Rattus norvegicus Mediator of RNA polymerase II transcription subunit 15 (Med15) [G3V684]

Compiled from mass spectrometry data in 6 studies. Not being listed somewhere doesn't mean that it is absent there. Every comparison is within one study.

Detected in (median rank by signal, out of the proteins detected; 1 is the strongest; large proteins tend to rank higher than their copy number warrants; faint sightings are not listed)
- cultured neuronal cells: no. 1200 of 6300 (1 study)
- R28 cells: no. 2000 of 4200 (1 study)
- NR8383 cells: no. 3100 of 6000 (1 study)
- spermatocytes: no. 3000 of 4300 (1 study)
- heart primordium: no. 4900 of 7200 (1 study)
- primitive heart tube: no. 4800 of 7100 (1 study)
- INS-1E cells: no. 7000 of 10000 (1 study)